# rpl22 (60S ribosomal protein L22), Xenopus tropicalis

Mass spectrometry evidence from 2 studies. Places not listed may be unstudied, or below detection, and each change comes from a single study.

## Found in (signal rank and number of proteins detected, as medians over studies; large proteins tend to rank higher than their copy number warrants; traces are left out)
toe tip with claw; rank 400 of 2100 (1 study)
embryo; rank 500 of 1900 (1 study)
back skin; rank 570 of 2100 (1 study)
toe tip; rank 600 of 2300 (1 study)